Sry-delta (Serendipity locus protein delta) in Drosophila melanogaster [P07664]

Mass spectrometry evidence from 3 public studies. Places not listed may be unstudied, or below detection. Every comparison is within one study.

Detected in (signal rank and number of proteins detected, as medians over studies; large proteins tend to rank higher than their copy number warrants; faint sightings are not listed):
S2R+ cells  no. 2500 of 4200 (1 study)
prepupa  no. 4300 of 6900 (1 study)

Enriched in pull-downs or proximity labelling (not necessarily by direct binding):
nuclear extracts of Drosophila S2 cells; hangover-FLAG anti-FLAG IP vs untagged control anti-FLAG IP: 12-fold (n=3)
nuclear extracts of Drosophila S2 cells; hangover-GFP anti-GFP IP vs untagged control anti-GFP IP: 9.8-fold (n=3)
GFP-trap pull-downs from Drosophila S2R+ cells; Myc-GFP-Hakai long pull-down vs Myc-GFP alone: quantified only in Hakai long (n=2)
GFP-trap pull-downs from Drosophila S2R+ cells; Myc-GFP-Hakai short pull-down vs Myc-GFP alone: quantified only in Hakai short (n=2)